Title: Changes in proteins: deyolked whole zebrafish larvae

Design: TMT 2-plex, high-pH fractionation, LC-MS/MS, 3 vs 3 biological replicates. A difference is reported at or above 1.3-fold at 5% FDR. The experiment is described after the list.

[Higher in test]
{"Gene": "slc1a4", "Name": "Neutral amino acid transporter SLC1A4", "Fold": "2.7×", "q": "1e-07"}
{"Gene": "dhtkd1", "Name": "2-oxoadipate dehydrogenase complex component E1", "Fold": "2.1×", "q": 0.002}
{"Gene": "abat", "Name": "4-aminobutyrate aminotransferase", "Fold": "1.9×", "q": 0.04}
{"Gene": "wu:fc66f06", "Name": "SERPINE1 mRNA-binding protein 1b", "Fold": "1.9×", "q": 0.002}
{"Gene": "selenof", "Name": "Selenoprotein F", "Fold": "1.8×", "q": 0.03}
{"Gene": "psat1", "Name": "Phosphoserine aminotransferase", "Fold": "1.7×", "q": 0.0008}
{"Gene": "nars", "Name": "Asparaginyl-tRNA synthetase", "Fold": "1.7×", "q": "4e-06"}
{"Gene": "s100a1", "Name": "Protein S100", "Fold": "1.6×", "q": 0.005}
{"Gene": "cse1l", "Name": "Exportin-2", "Fold": "1.6×", "q": 0.005}
{"Gene": "shmt2", "Name": "Mitochondrial serine hydroxymethyltransferase", "Fold": "1.5×", "q": "2e-05"}
{"Gene": "aars", "Name": "Alanyl-tRNA synthetase", "Fold": "1.5×", "q": "2e-05"}
{"Gene": "tars", "Name": "Threonyl-tRNA synthetase", "Fold": "1.5×", "q": "2e-05"}
{"Gene": "chchd2", "Name": "Chchd2l protein", "Fold": "1.4×", "q": 0.0003}
{"Gene": "abcf1", "Name": "ATP-binding cassette, sub-family F (GCN20), member 1", "Fold": "1.4×", "q": 0.001}
{"Gene": "aldh1l2", "Name": "10-formyltetrahydrofolate dehydrogenase", "Fold": "1.4×", "q": "5e-05"}
{"Gene": "afg3l2", "Name": "AFG3-like AAA ATPase 2", "Fold": "1.4×", "q": 0.02}
{"Gene": "cars", "Name": "Cysteinyl-tRNA synthetase", "Fold": "1.4×", "q": "6e-05"}
{"Gene": "rars", "Name": "Arginyl-tRNA synthetase", "Fold": "1.4×", "q": 0.03}
{"Gene": "LOC572200", "Name": "Vimentin-related 1", "Fold": "1.4×", "q": "6e-05"}
{"Gene": "slc3a2b", "Name": "Solute carrier family 3 (amino acid transporter heavy chain), member 2b", "Fold": "1.4×", "q": 0.003}
{"Gene": "iars", "Name": "Isoleucyl-tRNA synthetase", "Fold": "1.4×", "q": "7e-05"}
{"Gene": "yars1", "Name": "Tyrosine--tRNA ligase, cytoplasmic", "Fold": "1.4×", "q": 0.0002}
{"Gene": "anxa1b", "Name": "Annexin", "Fold": "1.4×", "q": 0.03}
{"Gene": "farsb", "Name": "Phenylalanyl-tRNA synthetase subunit beta", "Fold": "1.4×", "q": 0.02}
{"Gene": "zgc:194470", "Name": "Notochord granular surface", "Fold": "1.4×", "q": 0.0001}
{"Gene": "cav3", "Name": "Caveolin", "Fold": "1.3×", "q": 0.03}
{"Gene": "mars", "Name": "Methionyl-tRNA synthetase", "Fold": "1.3×", "q": 0.0002}
{"Gene": "cpne3", "Name": "Copine III", "Fold": "1.3×", "q": 0.006}
{"Gene": "por", "Name": "NADPH--cytochrome P450 reductase", "Fold": "1.3×", "q": 0.02}
{"Gene": "pygl", "Name": "Alpha-1,4 glucan phosphorylase", "Fold": "1.3×", "q": 0.002}

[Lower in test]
{"Gene name": "ass1", "Protein": "Argininosuccinate synthase", "Fold": "5×", "q": "6e-08"}
{"Gene name": "crygm2d8", "Protein": "Crystallin gamma EM2-8", "Fold": "5×", "q": "1e-07"}
{"Gene name": "opn1sw1", "Protein": "Opsin-1, short-wave-sensitive 1", "Fold": "4.8×", "q": "4e-07"}
{"Gene name": "zgc:86723", "Protein": "Crystallin, gamma M2d9", "Fold": "4.2×", "q": "2e-08"}
{"Gene name": "crygm2d1", "Protein": "Crystallin, gamma M2d1", "Fold": "4×", "q": "2e-08"}
{"Gene name": "crygm2d10", "Protein": "Crystallin, gamma M2d10", "Fold": "4×", "q": "2e-08"}
{"Gene name": "crygm2d5", "Protein": "Crystallin gamma EM2-5", "Fold": "4×", "q": "3e-07"}
{"Gene name": "crygm2d13", "Protein": "Crystallin, gamma M2d13", "Fold": "2.7×", "q": "5e-06"}
{"Gene name": "crygm2d12", "Protein": "Crystallin, gamma M2d12", "Fold": "2.7×", "q": "2e-05"}
{"Gene name": "crygmx", "Protein": "Crygmx protein", "Fold": "2.6×", "q": "1e-07"}
{"Gene name": "crybb1", "Protein": "Beta B1-crystallin", "Fold": "2.3×", "q": "2e-07"}
{"Gene name": "cryba2a", "Protein": "Beta A2-crystallin", "Fold": "2.3×", "q": "2e-07"}
{"Gene name": "crybb1l1", "Protein": "Crystallin, beta B1,-like 1", "Fold": "2.3×", "q": "3e-07"}
{"Gene name": "smyhc2", "Protein": "Slow myosin heavy chain 2", "Fold": "2.2×", "q": 0.03}
{"Gene name": "cryba1b", "Protein": "Crystallin, beta A1b", "Fold": "2.2×", "q": "5e-07"}
{"Gene name": "capn3", "Protein": "Calpain 3, (P94)", "Fold": "2.2×", "q": 0.02}
{"Gene name": "cryba4", "Protein": "Beta A4-crystallin", "Fold": "2.2×", "q": "3e-07"}
{"Gene name": "cryba1l1", "Protein": "Beta A1-2-crystallin", "Fold": "2.2×", "q": "3e-07"}
{"Gene name": "cad", "Protein": "Carbamoyl-phosphate synthetase 2, aspartate transcarbamylase, and dihydroorotase", "Fold": "2.2×", "q": "9e-07"}
{"Gene name": "crygnb", "Protein": "Gamma-crystallin N-B", "Fold": "2.1×", "q": "3e-07"}
{"Gene name": "cryba2b", "Protein": "BetaA2-2-crystallin", "Fold": "2.1×", "q": "2e-05"}
{"Gene name": "crygmxl2", "Protein": "Crystallin, gamma MX,-like 2", "Fold": "1.9×", "q": "7e-07"}
{"Gene name": "matn1", "Protein": "Matrilin 1", "Fold": "1.9×", "q": "9e-07"}
{"Gene name": "crybb1l2", "Protein": "Crystallin, beta B1,-like 2", "Fold": "1.8×", "q": "1e-06"}
{"Gene name": "prdx1", "Protein": "Peroxiredoxin 1", "Fold": "1.8×", "q": "1e-05"}
{"Gene name": "slc25a20", "Protein": "Solute carrier family 25 (Carnitine/acylcarnitine translocase), member 20", "Fold": "1.7×", "q": 0.003}
{"Gene name": "cisd1", "Protein": "CDGSH iron sulfur domain 1", "Fold": "1.6×", "q": 0.004}
{"Gene name": "ampd1", "Protein": "AMP deaminase", "Fold": "1.6×", "q": "9e-06"}
{"Gene name": "pvalb1", "Protein": "Parvalbumin 1", "Fold": "1.4×", "q": "4e-05"}
{"Gene name": "lyz", "Protein": "Lysozyme", "Fold": "1.4×", "q": 0.007}
{"Gene name": "mdkb", "Protein": "Midkine b", "Fold": "1.4×", "q": 0.007}
{"Gene name": "si:ch211-236l14.3", "Protein": "Carnitine palmitoyltransferase 1Ab (liver)", "Fold": "1.4×", "q": 0.0009}
{"Gene name": "ckmb", "Protein": "Ckmb protein", "Fold": "1.4×", "q": "6e-05"}
{"Gene name": "tpm1", "Protein": "Tpm1 protein", "Fold": "1.4×", "q": 0.0004}
{"Gene name": "zgc:86841", "Protein": "Prohibitin 2b", "Fold": "1.4×", "q": 0.04}
{"Gene name": "pkmb", "Protein": "Pyruvate kinase", "Fold": "1.4×", "q": 0.0001}
{"Gene name": "ak1", "Protein": "Adenylate kinase isoenzyme 1", "Fold": "1.3×", "q": 0.0001}
{"Gene name": "ckma", "Protein": "Creatine kinase, muscle a", "Fold": "1.3×", "q": 0.0001}
{"Gene name": "nme2b.2", "Protein": "Nucleoside diphosphate kinase", "Fold": "1.3×", "q": 0.0001}
{"Gene name": "fabp3", "Protein": "Fatty acid-binding protein 3, muscle and heart", "Fold": "1.3×", "q": 0.0004}
{"Gene name": "ap2b1", "Protein": "AP complex subunit beta", "Fold": "1.3×", "q": 0.0001}
{"Gene name": "tpi1b", "Protein": "Triosephosphate isomerase B", "Fold": "1.3×", "q": 0.0002}

The comparison: eif2b3 knockout vs wild type. eIF2B is the guanine nucleotide exchange factor that recycles eIF2 so translation can start. Its partial loss mimics the integrated stress response, in which general protein synthesis falls while ATF4-driven genes rise. Mutations in any of its five subunits cause vanishing white matter disease, a childhood leukodystrophy. Here deyolked whole larvae carrying a homozygous eif2b3 knockout were compared with wild-type larvae.

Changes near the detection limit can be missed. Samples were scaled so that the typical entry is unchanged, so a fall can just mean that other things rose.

The rises fit an ATF4-type amino acid response: several aminoacyl-tRNA synthetases, the transporters slc1a4 and slc3a2b, and serine and one-carbon enzymes (psat1, shmt2, aldh1l2) all go up. Falls are dominated by lens beta- and gamma-crystallins and short-wave opsin; the mutant larvae have smaller eyes, so these falls may partly reflect less eye tissue rather than lower expression per cell. Argininosuccinate synthase (ass1) and the pyrimidine enzyme cad also drop.